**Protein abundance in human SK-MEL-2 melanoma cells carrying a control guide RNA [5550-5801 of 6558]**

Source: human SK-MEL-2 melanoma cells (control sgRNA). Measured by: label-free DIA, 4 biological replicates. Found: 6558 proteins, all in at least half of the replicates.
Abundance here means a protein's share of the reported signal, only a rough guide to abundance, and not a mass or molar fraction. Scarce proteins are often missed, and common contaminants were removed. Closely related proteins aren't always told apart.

Peregrin (BRPF1) [7.3 ppm]
tRNA dimethylallyltransferase (TRIT1) [7.3 ppm]
Ras-related protein R-Ras2 (RRAS2) [7.3 ppm]
Pyridine nucleotide-disulfide oxidoreductase domain-containing protein 1 (PYROXD1) [7.3 ppm]
Transmembrane protein 59 (TMEM59) [7.3 ppm]
Proteasome assembly chaperone 4 (PSMG4) [7.3 ppm]
ETS-related transcription factor Elf-1 (ELF1) [7.3 ppm]
Protein EVI2B (EVI2B) [7.3 ppm]
Beta-1,4-galactosyltransferase 1 (B4GALT1) [7.2 ppm]
SEC14-like protein 2 (SEC14L2) [7.2 ppm]
Endoribonuclease YbeY (YBEY) [7.2 ppm]
ADP-ribosylation factor-related protein 1 (ARFRP1) [7.2 ppm]
Mitochondrial tRNA-specific 2-thiouridylase 1 (TRMU) [7.2 ppm]
Cytohesin-1 (CYTH1) [7.2 ppm]
Putative pre-mRNA-splicing factor ATP-dependent RNA helicase DHX32 (DHX32) [7.2 ppm]
Lethal(3)malignant brain tumor-like protein 2 (L3MBTL2) [7.2 ppm]
Disheveled-associated activator of morphogenesis 2 (DAAM2) [7.2 ppm]
Exocyst complex component 6 (EXOC6) [7.2 ppm]
Angiomotin (AMOT/AMOTL1) [7.2 ppm]
Phosphatidylinositol 3-kinase regulatory subunit beta (PIK3R2) [7.2 ppm]
StAR-related lipid transfer protein 13 (STARD13) [7.2 ppm]
MAU2 chromatid cohesion factor homolog (MAU2) [7.2 ppm]
Protein O-linked-mannose beta-1,2-N-acetylglucosaminyltransferase 1 (POMGNT1) [7.2 ppm]
Coiled-coil domain-containing protein 152 (CCDC152) [7.2 ppm]
Tyrosine-protein kinase ITK/TSK (ITK) [7.2 ppm]
Cyclin-dependent kinase 13 (CDK13) [7.2 ppm]
Protein Shroom2 (SHROOM2) [7.1 ppm]
Protein FAM234A (FAM234A) [7.1 ppm]
Retinoblastoma-like protein 1 (RBL1) [7.1 ppm]
Transcription factor RelB (RELB) [7.1 ppm]
Vascular endothelial zinc finger 1 (VEZF1) [7.1 ppm]
Transport and Golgi organization protein 6 homolog (TANGO6) [7.1 ppm]
Lysyl oxidase homolog 2 (LOXL2) [7.1 ppm]
Palmitoyltransferase ZDHHC3 (ZDHHC3) [7.1 ppm]
Elongator complex protein 6 (ELP6) [7.1 ppm]
Transcription factor ETV6 (ETV6) [7.1 ppm]
Coiled-coil-helix-coiled-coil-helix domain-containing protein 7 (CHCHD7) [7.1 ppm]
MAP3K12-binding inhibitory protein 1 (MBIP) [7.1 ppm]
Ectonucleotide pyrophosphatase/phosphodiesterase family member 1 (ENPP1) [7.1 ppm]
3-phosphoinositide-dependent protein kinase 1 (PDPK1) [7.1 ppm]
Protein fem-1 homolog B (FEM1B) [7.1 ppm]
Probable helicase senataxin (SETX) [7.1 ppm]
DCN1-like protein 3 (DCUN1D3) [7.1 ppm]
TNF receptor-associated factor 6 (TRAF6) [7.1 ppm]
Kinesin-like protein KIF3B (KIF3B) [7.1 ppm]
F-BAR domain only protein 2 (FCHO2) [7.1 ppm]
RELT-like protein 1 (RELL1) [7 ppm]
Solute carrier family 35 member E1 (SLC35E1) [7 ppm]
Testis development-related protein (TDRP) [7 ppm]
Serine protease FAM111B (FAM111B) [7 ppm]
12S rRNA N(4)-cytidine methyltransferase METTL15 (METTL15) [7 ppm]
Sestrin-2 (SESN2) [7 ppm]
Centrosomal protein of 85 kDa (CEP85) [7 ppm]
CREB-binding protein (CREBBP) [7 ppm]
Pancreatic progenitor cell differentiation and proliferation factor (PPDPF) [7 ppm]
Methionine-R-sulfoxide reductase B2, mitochondrial (MSRB2) [7 ppm]
Trafficking protein particle complex subunit 10 (TRAPPC10) [6.9 ppm]
Golgi phosphoprotein 3-like (GOLPH3L) [6.9 ppm]
Actin-binding LIM protein 3 (ABLIM3) [6.9 ppm]
Wee1-like protein kinase (WEE1) [6.9 ppm]
2-oxoisovalerate dehydrogenase subunit beta, mitochondrial (BCKDHB) [6.9 ppm]
Protein cereblon (CRBN) [6.9 ppm]
Volume-regulated anion channel subunit LRRC8C (LRRC8C) [6.8 ppm]
Inactive tyrosine-protein kinase PRAG1 (PRAG1) [6.8 ppm]
Muscular LMNA-interacting protein (MLIP) [6.8 ppm]
Aftiphilin (AFTPH) [6.8 ppm]
Serine/threonine-protein kinase TAO1 (TAOK1) [6.8 ppm]
Conserved oligomeric Golgi complex subunit 2 (COG2) [6.8 ppm]
Inhibitor of growth protein 3 (ING3) [6.8 ppm]
G patch domain-containing protein 1 (GPATCH1) [6.8 ppm]
Anoctamin-6 (ANO6) [6.8 ppm]
Alpha-crystallin B chain (CRYAB) [6.8 ppm]
Mismatch repair endonuclease PMS2 (PMS2) [6.8 ppm]
Protein CEBPZOS (CEBPZOS) [6.8 ppm]
Testis-expressed protein 2 (TEX2) [6.8 ppm]
Cingulin (CGN) [6.8 ppm]
Roquin-1 (RC3H1) [6.8 ppm]
Mitochondrial inner membrane protein Mpv17 (MPV17) [6.8 ppm]
CDP-diacylglycerol--glycerol-3-phosphate 3-phosphatidyltransferase, mitochondrial (PGS1) [6.8 ppm, seen in 2 of 4]
Kinesin-like protein KIF18A (KIF18A) [6.8 ppm]
Cytoplasmic dynein 2 intermediate chain 2 (DYNC2I2) [6.8 ppm]
Thioredoxin-like protein 4B (TXNL4B) [6.8 ppm]
WD repeat-containing protein 41 (WDR41) [6.8 ppm]
Pre-B-cell leukemia transcription factor 2 (PBX2) [6.8 ppm]
DEP domain-containing protein 7 (DEPDC7) [6.7 ppm]
CDGSH iron-sulfur domain-containing protein 3, mitochondrial (CISD3) [6.7 ppm]
Trafficking protein particle complex subunit 9 (TRAPPC9) [6.7 ppm]
Arrestin domain-containing protein 1 (ARRDC1) [6.7 ppm]
GRB2-associated-binding protein 1 (GAB1) [6.7 ppm]
GA-binding protein subunit beta-1 (GABPB1) [6.7 ppm, seen in 3 of 4]
Exonuclease 1 (EXO1) [6.7 ppm]
Angiomotin-like protein 1 (AMOTL1) [6.7 ppm]
ZZ-type zinc finger-containing protein 3 (ZZZ3) [6.7 ppm]
Protein C19orf12 (C19orf12) [6.7 ppm]
Homeobox protein PKNOX1 (PKNOX1) [6.7 ppm]
FAST kinase domain-containing protein 1, mitochondrial (FASTKD1) [6.7 ppm]
Cyclin-L1 (CCNL1) [6.7 ppm]
DmX-like protein 2 (DMXL2) [6.7 ppm]
TBC1 domain family member 7 (TBC1D7) [6.7 ppm]
Mitotic checkpoint serine/threonine-protein kinase BUB1 (BUB1) [6.7 ppm]
Phosphatidylinositol 4,5-bisphosphate 3-kinase catalytic subunit delta isoform (PIK3CD) [6.6 ppm]
Lysine-specific demethylase 3A (KDM3A) [6.6 ppm]
Protein LSM14 homolog B (LSM14B) [6.6 ppm]
Signal-induced proliferation-associated 1-like protein 1 (SIPA1L1) [6.6 ppm]
Ribonucleoprotein PTB-binding 2 (RAVER2) [6.6 ppm]
Nucleoside diphosphate kinase, mitochondrial (NME4) [6.6 ppm]
DNA repair protein complementing XP-C cells (XPC) [6.6 ppm]
Zinc finger C2HC domain-containing protein 1A (ZC2HC1A) [6.6 ppm]
TRAF3-interacting protein 1 (TRAF3IP1) [6.6 ppm]
GTPase HRas (HRAS) [6.6 ppm, seen in 3 of 4]
Cell division control protein 6 homolog (CDC6) [6.6 ppm]
Palmitoyltransferase ZDHHC13 (ZDHHC13) [6.6 ppm]
Zinc finger and BTB domain-containing protein 7A (ZBTB7A) [6.6 ppm]
Protein unc-93 homolog B1 (UNC93B1) [6.6 ppm]
Ethanolamine kinase 1 (ETNK1) [6.6 ppm]
E3 ubiquitin-protein ligase TRIM65 (TRIM65) [6.6 ppm]
Protein S100-A9 (S100A9) [6.6 ppm]
Pleckstrin homology-like domain family A member 3 (PHLDA3) [6.6 ppm]
Neuronal-specific septin-3 (SEPTIN3) [6.6 ppm]
Sialin (SLC17A5) [6.5 ppm]
Multimerin-1 (MMRN1) [6.5 ppm, seen in 3 of 4]
Very large A-kinase anchor protein (CRYBG3) [6.5 ppm]
Trinucleotide repeat-containing gene 6B protein (TNRC6B) [6.5 ppm]
Interferon-stimulated gene 20 kDa protein (ISG20) [6.5 ppm, seen in 3 of 4]
Protein NDRG2 (NDRG2) [6.5 ppm]
TAF5-like RNA polymerase II p300/CBP-associated factor-associated factor 65 kDa subunit 5L (TAF5L) [6.5 ppm]
ATP-dependent DNA helicase Q4 (RECQL4) [6.5 ppm]
Magnesium transporter NIPA1 (NIPA1) [6.4 ppm]
Protein KHNYN (KHNYN) [6.4 ppm]
Transcription initiation factor TFIID subunit 10 (TAF10) [6.4 ppm]
Receptor tyrosine-protein kinase erbB-3 (ERBB3) [6.4 ppm]
Ubiquinol-cytochrome c reductase complex assembly factor 4 (UQCC4) [6.4 ppm]
Inter-alpha-trypsin inhibitor heavy chain H5 (ITIH5) [6.4 ppm]
Mucosa-associated lymphoid tissue lymphoma translocation protein 1 (MALT1) [6.4 ppm]
Kallikrein-8 (KLK8) [6.4 ppm, seen in 2 of 4]
Mitochondrial fission regulator 1 (MTFR1) [6.4 ppm]
Peroxisomal leader peptide-processing protease (TYSND1) [6.4 ppm]
Centrosomal protein of 192 kDa (CEP192) [6.4 ppm]
KAT8 regulatory NSL complex subunit 1 (KANSL1) [6.4 ppm]
Ran-binding protein 6 (RANBP6) [6.4 ppm]
Membrane-associated tyrosine- and threonine-specific cdc2-inhibitory kinase (PKMYT1) [6.4 ppm]
NEDD8-conjugating enzyme UBE2F (UBE2F) [6.3 ppm]
CLK4-associating serine/arginine rich protein (CLASRP) [6.3 ppm]
Serine/Arginine-related protein 53 (RSRC1) [6.3 ppm]
Protein FAM76A (FAM76A) [6.3 ppm]
Uncharacterized protein KIAA0930 (KIAA0930) [6.3 ppm]
Protein TASOR 2 (TASOR2) [6.3 ppm]
Zinc finger protein 30 (ZNF30/ZFP82/ZFP30) [6.3 ppm]
Mediator of RNA polymerase II transcription subunit 8 (MED8) [6.3 ppm]
Transmembrane and coiled-coil domain-containing protein 6 (TMCO6) [6.3 ppm]
Spermatogenesis-associated protein 20 (SPATA20) [6.3 ppm]
TRAF-type zinc finger domain-containing protein 1 (TRAFD1) [6.3 ppm]
Leucine-rich repeat-containing protein 20 (LRRC20) [6.3 ppm]
Vacuolar protein sorting-associated protein 41 homolog (VPS41) [6.3 ppm]
Centrosomal protein of 170 kDa protein B (CEP170B) [6.3 ppm]
Low density lipoprotein receptor adapter protein 1 (LDLRAP1) [6.2 ppm]
Caspase recruitment domain-containing protein 19 (CARD19) [6.2 ppm]
Protein phosphatase Slingshot homolog 1 (SSH1) [6.2 ppm]
Antiviral innate immune response receptor RIG-I (RIGI) [6.2 ppm]
Unconventional myosin-VI (MYO6) [6.2 ppm]
E3 ubiquitin-protein ligase RNF170 (RNF170) [6.2 ppm]
Zinc finger HIT domain-containing protein 3 (ZNHIT3) [6.2 ppm]
Roundabout homolog 1 (ROBO1) [6.2 ppm]
tRNA-dihydrouridine(16/17) synthase [NAD(P)(+)]-like (DUS1L) [6.2 ppm]
Methyl-CpG-binding domain protein 4 (MBD4) [6.2 ppm]
Protein FAM219A (FAM219A) [6.2 ppm]
Zinc finger protein 148 (ZNF148) [6.2 ppm]
Calcium-independent phospholipase A2-gamma (PNPLA8) [6.2 ppm]
WD repeat-containing protein 20 (WDR20) [6.2 ppm]
Intraflagellar transport protein 22 homolog (IFT22) [6.2 ppm, seen in 3 of 4]
Leucine-rich repeat transmembrane protein FLRT2 (FLRT2) [6.2 ppm]
Rho GTPase-activating protein SYDE1 (SYDE1) [6.2 ppm]
Diacylglycerol O-acyltransferase 1 (DGAT1) [6.2 ppm]
DnaJ homolog subfamily C member 15 (DNAJC15) [6.2 ppm]
MAP kinase-activating death domain protein (MADD) [6.2 ppm]
Transcription elongation factor A protein-like 1 (TCEAL1) [6.2 ppm]
Tumor necrosis factor receptor superfamily member 12A (TNFRSF12A) [6.2 ppm]
YEATS domain-containing protein 4 (YEATS4) [6.2 ppm]
AT-rich interactive domain-containing protein 4A (ARID4A) [6.1 ppm]
Beta-1,3-galactosyltransferase 6 (B3GALT6) [6.1 ppm]
Pre-mRNA-splicing factor CWC25 homolog (CWC25) [6.1 ppm]
Pleckstrin homology domain-containing family A member 3 (PLEKHA3) [6.1 ppm]
Carboxypeptidase Q (CPQ) [6.1 ppm]
Mitochondrial transcription rescue factor 1 (MTRES1) [6.1 ppm]
Centrosome-associated protein 350 (CEP350) [6.1 ppm]
Tubulin epsilon and delta complex protein 1 (TEDC1) [6.1 ppm]
Serine/threonine-protein kinase D1 (PRKD1) [6.1 ppm]
Mediator of RNA polymerase II transcription subunit 29 (MED29) [6.1 ppm]
Pantothenate kinase 3 (PANK3) [6.1 ppm]
Rhophilin-2 (RHPN2) [6.1 ppm]
Transcription initiation factor TFIID subunit 9 (TAF9) [6.1 ppm]
Leucine-rich repeat and calponin homology domain-containing protein 1 (LRCH1) [6.1 ppm]
Caspase-2 (CASP2) [6.1 ppm]
BAG family molecular chaperone regulator 1 (BAG1) [6.1 ppm]
Inactive tyrosine-protein kinase PEAK1 (PEAK1) [6.1 ppm]
DNA replication factor Cdt1 (CDT1) [6.1 ppm]
Palmitoyltransferase ZDHHC21 (ZDHHC21) [6.1 ppm]
IQCJ-SCHIP1 readthrough transcript protein (IQCJ-SCHIP1/SCHIP1) [6 ppm]
Calcium-binding and coiled-coil domain-containing protein 2 (CALCOCO2) [6 ppm]
Tissue factor pathway inhibitor 2 (TFPI2) [6 ppm]
Nuclear transcription factor Y subunit alpha (NFYA) [6 ppm]
GDH/6PGL endoplasmic bifunctional protein (H6PD) [6 ppm]
Short transient receptor potential channel 4-associated protein (TRPC4AP) [6 ppm]
Protein FAM118A (FAM118A) [6 ppm, seen in 2 of 4]
Helicase ARIP4 (RAD54L2) [6 ppm]
DnaJ homolog subfamily C member 16 (DNAJC16) [6 ppm]
Cytosolic carboxypeptidase 1 (AGTPBP1) [6 ppm]
Kinesin-like protein KIF20B (KIF20B) [6 ppm]
Zinc finger protein 574 (ZNF574) [6 ppm]
Neural cell adhesion molecule L1 (L1CAM) [6 ppm]
Dysbindin (DTNBP1) [6 ppm]
Phosphatidylglycerophosphatase and protein-tyrosine phosphatase 1 (PTPMT1) [6 ppm, seen in 3 of 4]
Cyclic AMP-dependent transcription factor ATF-7 (ATF7) [6 ppm]
Hyccin (HYCC1) [6 ppm]
Phosphatidylinositol 4-kinase beta (PI4KB) [5.9 ppm]
Vesicle transport through interaction with t-SNAREs homolog 1A (VTI1A) [5.9 ppm]
Protein BANP (BANP) [5.9 ppm]
Consortin (CNST) [5.9 ppm]
Breast cancer metastasis-suppressor 1 (BRMS1) [5.9 ppm]
Coiled-coil domain-containing protein 14 (CCDC14) [5.9 ppm]
Sperm-associated antigen 1 (SPAG1) [5.9 ppm]
Synaptotagmin-like protein 4 (SYTL4) [5.9 ppm]
GDNF-inducible zinc finger protein 1 (GZF1) [5.9 ppm]
Serine/threonine-protein phosphatase 2B catalytic subunit gamma isoform (PPP3CC) [5.9 ppm]
Catechol O-methyltransferase domain-containing protein 1 (COMTD1) [5.9 ppm]
E3 ubiquitin-protein ligase TRIM9 (TRIM9) [5.8 ppm]
Zinc finger protein 703 (ZNF703) [5.8 ppm]
Angiomotin-like protein 2 (AMOTL2) [5.8 ppm]
Heme oxygenase 1 (HMOX1) [5.8 ppm]
Uncharacterized protein C2orf42 (C2orf42) [5.8 ppm]
IQ motif and SEC7 domain-containing protein 1 (IQSEC1) [5.8 ppm]
Regulator of G-protein signaling 14 (RGS14) [5.8 ppm]
RWD domain-containing protein 2B (RWDD2B) [5.8 ppm]
Interferon-related developmental regulator 1 (IFRD1) [5.8 ppm]
Ligand-dependent nuclear receptor-interacting factor 1 (LRIF1) [5.8 ppm]
ETS-related transcription factor Elf-2 (ELF2) [5.8 ppm]
DNA damage-regulated autophagy modulator protein 2 (DRAM2) [5.8 ppm]
Scinderin (SCIN) [5.8 ppm]
SWI/SNF-related matrix-associated actin-dependent regulator of chromatin subfamily E member 1-related (HMG20B) [5.8 ppm]
Ceramide glucosyltransferase (UGCG) [5.8 ppm]
Transmembrane protein with metallophosphoesterase domain (TMPPE) [5.8 ppm]
Sarcoma antigen 1 (SAGE1) [5.8 ppm]
M-phase phosphoprotein 8 (MPHOSPH8) [5.8 ppm]
Sterol regulatory element-binding protein cleavage-activating protein (SCAP) [5.7 ppm]
SH2B adapter protein 1 (SH2B1) [5.7 ppm]
SAC3 domain-containing protein 1 (SAC3D1) [5.7 ppm, seen in 3 of 4]
Membralin (TMEM259) [5.7 ppm]
Eukaryotic peptide chain release factor GTP-binding subunit ERF3B (GSPT2) [5.7 ppm]
Programmed cell death protein 7 (PDCD7) [5.7 ppm]
Pleckstrin homology domain-containing family A member 1 (PLEKHA1) [5.7 ppm]
PAXIP1-associated glutamate-rich protein 1 (PAGR1) [5.7 ppm]
Transmembrane anterior posterior transformation protein 1 homolog (TAPT1) [5.7 ppm, seen in 3 of 4]